Metabolites in untreated human U2OS osteosarcoma cells engineered with drug-inducible PERK (HILIC negative mode)

Human U2OS osteosarcoma cells carry an engineered PERK kinase that the small molecule AP20187 can switch on by forcing it to pair up. This activates the integrated stress response without other stresses. Here the cells received only the ethanol vehicle. Polar metabolites were extracted in cold methanol and measured by HILIC LC-MS in negative ion mode.

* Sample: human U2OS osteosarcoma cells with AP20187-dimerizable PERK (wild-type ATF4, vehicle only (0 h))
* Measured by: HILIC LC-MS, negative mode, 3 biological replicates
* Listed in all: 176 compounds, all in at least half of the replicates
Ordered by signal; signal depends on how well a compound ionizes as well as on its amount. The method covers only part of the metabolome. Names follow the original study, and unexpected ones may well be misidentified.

* Glutamic acid
* Lactic acid
* Glutathione
* Malic acid
* Palmitic acid
* Aspartic acid
* Pyroglutamic acid
* Taurine
* Glutamine
* N-Acetylaspartic acid
* Stearic acid
* Phosphocreatine
* Pantothenic acid
* Leucine
* Isoleucine
* Alanine
* Creatine
* Proline
* Ketoleucine
* Phenylalanine
* UDP-N-acetylglucosamine
* Threonine
* myo-Inositol
* Citric acid
* 2-Oxoglutaric acid
* Valine
* Nonanoic acid
* Glycerol 3-phosphate
* Galactonic acid
* Butyric acid
* Tyrosine
* Succinic acid
* N-Acetylglutamine
* UDP-glucose
* Phosphorylcholine
* N-Acetylaspartylglutamic acid
* Dihydroxyacetone phosphate
* Pyruvic acid
* Methionine
* Glucose
* Glycine
* 2-Hydroxyglutaric acid
* Fumaric acid
* 3-Hydroxy-3-methylglutaric acid
* Tryptophan
* Caprylic acid
* Serine
* Asparagine
* Myristic acid
* Allantoin
* NAD+
* Aconitic acid
* Pyridoxine
* ATP
* Capric acid
* Uric acid
* Acrylic acid
* Nicotinamide
* Glutathione disulfide
* N-Acetylmethionine
* Succinic semialdehyde
* Diacetyl
* Cysteinesulfinic acid
* Glyceraldehyde 3-phosphate
* Oxalic acid
* Lauric acid
* Arginine
* N-Acetylneuraminic acid
* Sorbitol
* N-Formylmethionine
* Glucose 6-phosphate
* Hippuric acid
* ADP
* Cystathionine
* Oleic acid
* Xanthine
* Aminoadipic acid
* NADH
* Aspartylglutamic acid
* Histidine
* Phosphoenolpyruvic acid
* Ribulose 5-phosphate
* Lysine
* Hypotaurine
* UDP-glucuronic acid
* gamma-Glutamylalanine
* Creatinine
* 3-Phosphoglyceric acid
* UTP
* Maleic acid
* Glucosamine
* Glycylaspartic acid
* Hydroxyphenyllactic acid
* 3-Hydroxybutyric acid
* UDP
* Glucosamine 6-phosphate
* Fructose 6-phosphate
* Fructose 1,6-bisphosphate
* Adenine
* Heptadecanoic acid
* N-Acetylornithine
* gamma-Glutamylcysteine
* Arabitol
* AMP
* Cysteinylglycine
* Phosphoethanolamine
* 3-Hydroxyisobutyric acid
* Palmitoleic acid
* N-Acetylvaline
* Betaine
* Citrulline
* Cysteic acid
* Glutamylglutamic acid
* Uracil
* N-Acetyltaurine
* Azelaic acid
* N-Acetylcysteine
* TMP
* Ascorbic acid
* Thymine
* PE O-18:1/20:4
* 3-Hydroxyphenylacetic acid
* 10-Hydroxydecanoic acid
* CTP
* PE 16:0/18:1
* Glycylglutamic acid
* Dihydroorotic acid
* Sedoheptulose 7-phosphate
* Pseudouridine
* PE 16:0/20:4
* LPE 18:1
* Linoleic acid
* Heptanoic acid
* 6-Phosphogluconic acid
* Glyceric acid
* 12-Hydroxydodecanoic acid
* Sucrose
* Phosphoserine
* 3-Methylhistidine
* Docosahexaenoic acid
* LPE 18:0/0:0
* dGMP
* LPE 16:0/0:0
* N-Acetylglucosamine 6-phosphate
* Glycylserine
* Indolelactic acid
* S-Adenosylhomocysteine
* Deaminoneuraminic acid
* ADP-glucose
* Carnosine
* UMP
* Folic acid
* Leucylalanine
* GDP-glucose
* Saccharopine
* CDP-ethanolamine
* CDP
* Orotic acid
* Cer 18:1;O2/16:0
* Thiamine
* Ophthalmic acid
* Ornithine
* IMP
* Ribose 1-phosphate
* NADP+
* Galacturonic acid
* Adenosine 5'-phosphosulfate
* Cystine
* Oxaloacetic acid
* cAMP
* FAD
* GTP
* GDP
* Erythrose 4-phosphate
* beta-Aspartylleucine
* Inosine

Glutamate, lactate and glutathione give the strongest signals, followed by malate, palmitic acid and aspartate. Negative mode favours organic acids, and peak areas depend on how well each compound ionizes, so they do not compare amounts directly between compounds. Free palmitic and stearic acid can be partly introduced from plasticware.